# Homo sapiens EPDR1 Mammalian ependymin-related protein 1 (entries 1 to 255 of 511)

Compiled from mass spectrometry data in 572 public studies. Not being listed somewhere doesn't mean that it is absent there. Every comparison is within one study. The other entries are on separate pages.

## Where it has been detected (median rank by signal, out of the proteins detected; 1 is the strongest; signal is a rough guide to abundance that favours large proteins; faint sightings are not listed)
heart: rank 380 of 4200 (3 studies, 380 to 1600)
substantia nigra: rank 420 of 4800 (3 studies, 250 to 630)
synovial fibroblasts: rank 470 of 6000 (1 study)
brainstem: rank 400 of 4000 (1 study)
iPSC-derived astrocytes: rank 550 of 6800 (4 studies, 270 to 3000)
KGN cells: rank 480 of 4100 (3 studies, 470 to 1100)
motor cortex: rank 430 of 3000 (1 study)
dentate gyrus: rank 680 of 4900 (1 study)
myocardium: rank 530 of 2800 (1 study)
left ventricle myocardium: rank 520 of 2700 (2 studies, 330 to 710)
seminal plasma: rank 290 of 780 (1 study)
VL-17A cells: rank 810 of 6100 (1 study)
lens capsule: rank 270 of 680 (2 studies, 270 to 280)
inner limiting membrane: rank 280 of 670 (1 study)
bone marrow mesenchymal stromal cells: rank 760 of 4800 (2 studies, 140 to 1400)
feces: rank 270 of 610 (1 study)
skin tumor: rank 900 of 6500 (1 study)
cerebral cortex: rank 830 of 5500 (5 studies, 560 to 1400)
granulosa cells: rank 740 of 4000 (4 studies, 530 to 1300)
MEG-01 cells: rank 1000 of 7300 (2 studies, 780 to 1300)
myotubes: rank 850 of 4800 (1 study)
semen: rank 520 of 1800 (1 study)
valve interstitial cells: rank 1100 of 7600 (1 study)
stool: rank 240 of 370 (1 study)
frontal cortex: rank 790 of 3900 (4 studies, 550 to 2100)
aqueous humor: rank 350 of 740 (6 studies, 300 to 520)
cerebrospinal fluid: rank 420 of 1000 (12 studies, middle half 360 to 640)
adrenal gland: rank 1100 of 6300 (3 studies, 890 to 2100)
occipital artery: rank 880 of 4200 (1 study)
left ventricle: rank 980 of 5000 (5 studies, 620 to 4300)
iPSC-derived endothelial cells: rank 1200 of 6700 (1 study)
LGG275 astrocytoma cells: rank 1000 of 5300 (1 study)
differentiated neurons: rank 800 of 3200 (1 study)
cardiac organoids: rank 1000 of 5200 (2 studies, 610 to 1400)
proximal tubular epithelial cells: rank 1100 of 6400 (1 study)
temporal cortex: rank 990 of 4800 (2 studies, 940 to 1000)
podocytes: rank 750 of 2700 (2 studies, 700 to 800)
astrocytes: rank 1100 of 5600 (1 study)
UMRC-2 cells: rank 720 of 2400 (1 study)
right ventricle myocardium: rank 760 of 2600 (1 study)
DU145 cells: rank 1200 of 6000 (1 study)
melanoma: rank 1300 of 7300 (3 studies, 390 to 4300)
iPSC-derived astrocytes (Homo sapiens with JC polyomavirus): rank 1400 of 7600 (1 study)
HepaRG cells: rank 730 of 2000 (2 studies, 640 to 820)
perirhinal cortex: rank 1100 of 4900 (1 study)
CA1 region of hippocampus: rank 1200 of 5300 (1 study)
SaOS-2 cells: rank 1200 of 5400 (2 studies, 620 to 1900)
epiretinal membrane: rank 580 of 1200 (1 study)
dermal fibroblasts: rank 1300 of 5300 (8 studies, middle half 1100 to 2000)
entorhinal cortex: rank 1200 of 4800 (1 study)
soleus muscle: rank 1200 of 4700 (2 studies, 1000 to 1400)
temporal artery: rank 1100 of 4200 (1 study)
NCI-H1975 cells: rank 1600 of 7900 (1 study)
pancreatic stroma: rank 1300 of 5300 (1 study)
cerebellar cortex: rank 690 of 1500 (1 study)
heart left ventricle: rank 1200 of 4300 (4 studies, 930 to 2100)
cerebellum: rank 1100 of 3700 (5 studies, 490 to 1700)
thoracic aorta: rank 1500 of 6800 (1 study)
hippocampus: rank 1200 of 4100 (3 studies, 710 to 1300)
glioblastoma cells: rank 1000 of 3200 (5 studies, 840 to 3300)
bone marrow stromal cells: rank 980 of 2800 (2 studies, 950 to 1000)
SNU-387 cells: rank 1500 of 6300 (2 studies, 1300 to 1700)
cardiac fibroblasts: rank 1100 of 3200 (2 studies, 620 to 1600)
SNU-475 cells: rank 620 of 1000 (1 study)
Calu-3 cells: rank 1700 of 7400 (2 studies, 1600 to 1700)
MD55A3 cells: rank 1700 of 7700 (1 study)
Panc-1 cells: rank 1500 of 5600 (4 studies, 1300 to 3900)
skull: rank 1300 of 4200 (2 studies, 640 to 1900)
interventricular septum: rank 1500 of 5400 (1 study)
hepatic stellate cells: rank 1600 of 6400 (1 study)
Purkinje cells: rank 1200 of 3400 (1 study)
temporal lobe: rank 1300 of 3800 (1 study)
trigeminal ganglion: rank 980 of 2300 (1 study)
carotid atherosclerotic plaque: rank 1100 of 3000 (2 studies, 860 to 1400)
type 1 skeletal muscle fibers: rank 910 of 1900 (1 study)
lung adenocarcinoma: rank 1500 of 4800 (2 studies, 670 to 2300)
parietal cortex: rank 1300 of 3700 (1 study)
femoral artery: rank 1300 of 3600 (1 study)
anterior lens capsule: rank 1600 of 5500 (1 study)
mitral valve: rank 1200 of 3000 (1 study)
cardiac microtissues: rank 1100 of 2800 (1 study)
intrahepatic cholangiocarcinoma cell lines: rank 1100 of 2700 (1 study)
liver metastasis: rank 1800 of 7000 (1 study)
EBC-1 cells: rank 1500 of 5000 (2 studies, 1300 to 1800)
urine: rank 910 of 1700 (6 studies, 410 to 1600)
iPSC-derived cardiomyocytes: rank 1700 of 6300 (4 studies, 1300 to 5800)
A549 cells (Homo sapiens with Influenza A virus): rank 1900 of 7100 (4 studies, 1100 to 2500)
subcutaneous adipose tissue: rank 1600 of 4800 (2 studies, 1100 to 2000)
skeletal muscle fibers: rank 1000 of 2000 (7 studies, 590 to 1500)
Calu-3 cells (Homo sapiens with Severe acute respiratory syndrome coronavirus 2): rank 2000 of 7400 (4 studies, 1300 to 3000)
mobilized peripheral blood CD34+ cells: rank 2100 of 8300 (1 study)
leukemic stem/progenitor cells: rank 2000 of 7800 (1 study)
type 2 skeletal muscle fibers: rank 990 of 1900 (1 study)
SW480 cells: rank 2000 of 7900 (5 studies, 1600 to 4700)
NCI-H2030 cells: rank 1700 of 5600 (2 studies, 1500 to 2000)
dental pulp stem cells: rank 1500 of 4400 (1 study)
diffuse intrinsic pontine glioma cells: rank 1200 of 2600 (1 study)
ARPE-19 cells: rank 1900 of 6600 (2 studies, 990 to 2800)
midbrain organoids: rank 1900 of 6300 (1 study)
bronchoalveolar lavage fluid: rank 1400 of 3200 (2 studies, 1300 to 1500)
skeletal muscle: rank 1200 of 2600 (12 studies, middle half 1000 to 1300)
olfactory bulb: rank 1300 of 3000 (2 studies, 1000 to 1600)
skin mast cells: rank 1300 of 2900 (1 study)
adipose tissue mast cells: rank 1300 of 3000 (1 study)
olfactory mucosa: rank 1400 of 3300 (1 study)
Jurkat cells: rank 2000 of 6700 (10 studies, middle half 1600 to 2800)
SK-MEL-28 cells: rank 2100 of 7000 (2 studies, 1700 to 2500)
brown adipocytes: rank 1400 of 3100 (1 study)
meninges: rank 1300 of 2800 (2 studies, 1000 to 1600)
astrocytes (Homo sapiens with Severe acute respiratory syndrome coronavirus 2): rank 1900 of 5600 (1 study)
BT-474 cells: rank 2200 of 8000 (2 studies, 1900 to 2600)
WM239A cells: rank 2100 of 7200 (1 study)
glioblastoma stem cells: rank 1400 of 2900 (2 studies, 1200 to 1600)
H460 cells: rank 1400 of 3000 (1 study)
cultured adipocytes: rank 2000 of 6000 (1 study)
melanoma tumor: rank 1300 of 2700 (1 study)
U-87 MG cells: rank 2200 of 7400 (3 studies, 1700 to 2800)
CaOV3 cells: rank 1800 of 5000 (1 study)
epithelium overlying fibroblastic foci: rank 1300 of 2500 (1 study)
AML cells: rank 1900 of 5400 (2 studies, 1200 to 2600)
dorsolateral prefrontal cortex: rank 1400 of 2800 (1 study)
kidney tubular epithelial cells: rank 2500 of 9200 (1 study)
patient-derived tumoroids: rank 2100 of 6600 (1 study)
prefrontal cortex: rank 2400 of 8500 (1 study)
low-grade serous ovarian carcinoma cell lines: rank 2000 of 5500 (1 study)
osteoblasts: rank 2300 of 7100 (1 study)
vertebra: rank 2000 of 5700 (1 study)
amygdala: rank 1100 of 1700 (1 study)
NCI-H838 cells: rank 1500 of 3100 (1 study)
astrocytes (Homo sapiens with Human immunodeficiency virus 1 with Severe acute respiratory syndrome coronavirus 2): rank 2000 of 5600 (1 study)
NB1 cells: rank 2500 of 8300 (2 studies, 2000 to 3100)
NCH82 cells: rank 1400 of 2600 (1 study)
Kasumi-1 cells: rank 1900 of 4500 (3 studies, 1800 to 3800)
HepG2 cells: rank 2300 of 7000 (16 studies, middle half 1900 to 2900)
A549 cells: rank 2300 of 6300 (24 studies, middle half 1500 to 3000)
glioma stem cells: rank 2600 of 8500 (2 studies, 1300 to 3900)
brain: rank 1900 of 4500 (4 studies, 240 to 2200)
hepatocyte-like cells: rank 1600 of 3300 (1 study)
GAMG cells: rank 2300 of 6600 (1 study)
AML blasts: rank 2200 of 5800 (2 studies, 1500 to 2900)
PANC-1 and stellate cell co-culture: rank 1400 of 2200 (1 study)
iris: rank 1500 of 2800 (1 study)
C3A cells: rank 1700 of 3400 (1 study)
peripheral blood leukocytes: rank 1900 of 4100 (1 study)
H441 cells: rank 2600 of 7700 (2 studies, 1900 to 3300)
VCaP cells: rank 2400 of 6300 (2 studies, 2300 to 2400)
HCT-15 cells: rank 2300 of 5900 (2 studies, 1900 to 2700)
lung: rank 2600 of 7300 (4 studies, 1300 to 5500)
pancreatic islets: rank 2500 of 6900 (1 study)
A375R cells: rank 2300 of 5600 (1 study)
alveolar type 2 epithelial cells: rank 1500 of 2600 (1 study)
medulla oblongata: rank 1600 of 2900 (1 study)
3D bone model: rank 1800 of 3300 (1 study)
Ishikawa cells: rank 1900 of 3900 (1 study)
MEL202 R625G-DEG cells: rank 2700 of 7900 (1 study)
brain organoids (Homo sapiens with Oropouche virus): rank 2200 of 5200 (1 study)
HepAD38 cells: rank 2000 of 4400 (1 study)
bone marrow stromal stem cells: rank 1900 of 3700 (1 study)
LS1034 cells: rank 2800 of 7900 (1 study)
pelvis: rank 2300 of 5400 (1 study)
U251 cells: rank 2300 of 5400 (3 studies, 1800 to 2900)
amniotic fluid cells: rank 1600 of 2700 (1 study)
A549-ACE2 cells: rank 2300 of 5300 (2 studies, 2100 to 2600)
SH-SY5Y cells: rank 2900 of 8400 (7 studies, 1100 to 6000)
right atrial appendage: rank 2000 of 3900 (1 study)
SK-HEP-1 cells: rank 1900 of 3600 (1 study)
high-grade glioma: rank 1900 of 3500 (2 studies, 1100 to 2700)
thyroid gland: rank 2100 of 4100 (2 studies, 1300 to 2800)
ACHN cells: rank 1900 of 3400 (1 study)
prostate cancer organoids: rank 2700 of 7100 (1 study)
JHOC-5 cells: rank 2700 of 6900 (2 studies, 1600 to 3900)
small airway: rank 1700 of 2600 (1 study)
neutrophils: rank 2400 of 5000 (1 study)
honeycomb cyst airway: rank 2000 of 3500 (1 study)
MV4-11 cells: rank 3100 of 8400 (2 studies, 2700 to 3400)
left atrium: rank 2400 of 5300 (1 study)
white matter: rank 2000 of 3600 (3 studies, 1000 to 2800)
T-REx-293 cells: rank 3200 of 8900 (1 study)
LPS141 cells: rank 2800 of 6600 (1 study)
U2OS cells: rank 3000 of 7800 (6 studies, 1400 to 5500)
premotor cortex: rank 2100 of 3700 (1 study)
osteosarcoma cells: rank 2900 of 7100 (1 study)
HK-2 cells: rank 2300 of 4600 (2 studies, 1500 to 3200)
retinal pigment epithelium: rank 2900 of 7100 (1 study)
Flp-In T-REx 293 cells: rank 3200 of 8300 (1 study)
occipital cortex: rank 2200 of 3800 (1 study)
Hs 578T cells: rank 2600 of 5600 (2 studies, 2500 to 2700)
breast: rank 3000 of 7300 (1 study)
peripheral blood leukemia cells: rank 2700 of 5700 (2 studies, 2300 to 3000)
acute myeloid leukemia cells: rank 2300 of 4300 (1 study)
colorectal cancer organoids: rank 2800 of 6200 (1 study)
platelets: rank 2000 of 3100 (1 study)
DLD-1 cells: rank 2900 of 6600 (5 studies, 940 to 4800)
NCI-H1650 cells: rank 2100 of 3300 (1 study)
A549 cells (Homo sapiens with Influenza B virus): rank 2600 of 5300 (1 study)
A549 cells (Homo sapiens with Severe acute respiratory syndrome coronavirus 2): rank 2700 of 5500 (2 studies, 2100 to 3400)
H4 cells: rank 2600 of 5100 (1 study)
A549-ACE2 cells (Homo sapiens with Severe acute respiratory syndrome-related coronavirus): rank 2600 of 4800 (1 study)
right atrium: rank 2700 of 5300 (1 study)
Huh7 cells: rank 3100 of 6800 (4 studies, 2400 to 4400)
pancreatic tumor: rank 3400 of 8200 (2 studies, 2300 to 4600)
cerebral organoids: rank 3100 of 6800 (3 studies, 570 to 3900)
A375 cells: rank 2800 of 5600 (4 studies, 2100 to 5300)
rectal cancer: rank 2400 of 4000 (1 study)
bile duct: rank 2600 of 4600 (1 study)
iPSC-derived midbrain dopaminergic neurons: rank 3100 of 6800 (2 studies, 2300 to 3900)
testis: rank 2900 of 5700 (1 study)
MDA-MB-231 cells: rank 2900 of 5800 (12 studies, middle half 2400 to 3200)
HEL cells: rank 2800 of 5500 (1 study)
SK-OV-3 cells: rank 2700 of 4900 (2 studies, 2100 to 3300)
OVCAR-8 cells: rank 3000 of 6000 (1 study)
iPSC-derived dopaminergic neurons: rank 3600 of 8800 (1 study)
sperm: rank 2700 of 5000 (3 studies, 600 to 5400)
OPM-2 cells: rank 3500 of 8100 (1 study)
hepatocyte spheroids: rank 2200 of 3200 (1 study)
A549-ACE2 cells (Homo sapiens with Severe acute respiratory syndrome coronavirus 2): rank 3000 of 6000 (2 studies, 2300 to 3700)
glioblastoma primary cells: rank 2200 of 3200 (1 study)
neuroepithelial stem cells: rank 2200 of 3200 (1 study)
induced neurons: rank 3700 of 8700 (2 studies, 2700 to 4600)
peripheral blood mononuclear cells: rank 3200 of 6500 (2 studies, 2500 to 3900)
HSMM-C3 cells: rank 2600 of 4100 (1 study)
Caco-2 cells (Homo sapiens with Severe acute respiratory syndrome coronavirus 2): rank 3400 of 7400 (1 study)
nasal epithelium ALI culture: rank 2600 of 4300 (1 study)
nasal epithelium ALI culture (Homo sapiens with Severe acute respiratory syndrome coronavirus 2): rank 2600 of 4300 (1 study)
kidney: rank 2600 of 4200 (4 studies, 2000 to 3100)
pancreas: rank 3200 of 6300 (2 studies, 2200 to 4200)
hepatocytes: rank 2800 of 4800 (2 studies, 2600 to 3100)
ERα-CALUX cells: rank 2800 of 4700 (1 study)
A1847 cells: rank 2700 of 4400 (1 study)
EGI-1 cells: rank 3100 of 5800 (1 study)
kidney tubulointerstitium: rank 3400 of 6800 (1 study)
SW620 cells: rank 3400 of 6800 (3 studies, 2800 to 3600)
lung tumor: rank 3500 of 6800 (2 studies, 2500 to 4400)
iPSC-derived macrophages: rank 4000 of 9100 (1 study)
prostate cancer cells: rank 3900 of 8400 (2 studies, 2900 to 4900)
Flp-In 293 cells: rank 3700 of 7700 (1 study)
KURAMOCHI cells: rank 3000 of 5100 (1 study)
A549 cells (Homo sapiens with Simian adenovirus Y25 with Severe acute respiratory syndrome coronavirus 2): rank 3400 of 6400 (1 study)
MelJuSo cells: rank 3500 of 6700 (1 study)
Caco-2 cells: rank 3700 of 7400 (1 study)
liver spheroids: rank 3300 of 5900 (1 study)
AGS cells: rank 3100 of 5200 (2 studies, 3000 to 3200)
MCF10A cells: rank 4000 of 8400 (2 studies, 2800 to 5200)
neural stem cells: rank 4000 of 8400 (2 studies, 3200 to 4700)
THP-1 macrophages: rank 3200 of 5600 (3 studies, 2600 to 4300)
synovial membrane: rank 3600 of 7000 (1 study)
exocrine pancreas: rank 3300 of 5800 (2 studies, 2700 to 4000)
SK-MEL-147 cells: rank 3900 of 8000 (1 study)
RH36 cells: rank 2900 of 4300 (1 study)
OCI-AML3 cells: rank 2900 of 4300 (1 study)
cortical organoids: rank 3300 of 5400 (2 studies, 2400 to 4100)
CD34+ bone marrow cells: rank 2800 of 4100 (1 study)
pancreatic duct-like organoids: rank 2900 of 4200 (1 study)
HL-60 cells: rank 3400 of 5700 (1 study)
THP-1 cells: rank 3500 of 6100 (5 studies, 2600 to 3900)